## A0A131Y0F2 – Glycerol-3-phosphate dehydrogenase, Ixodes ricinus

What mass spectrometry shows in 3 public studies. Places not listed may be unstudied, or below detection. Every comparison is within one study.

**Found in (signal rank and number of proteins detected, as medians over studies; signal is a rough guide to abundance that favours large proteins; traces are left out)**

• midgut — no. 410 of 820 (3 studies, 360 to 530)

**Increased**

• midgut of Ixodes ricinus nymphs | fully fed vs unfed | 2.1-fold (n=3)

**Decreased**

• midgut of adult female Ixodes ricinus ticks | 3 days of feeding vs unfed | 1.9-fold (n=3)
• midgut of adult female Ixodes ricinus ticks | 11 days after detachment vs unfed | 2.8-fold (n=3)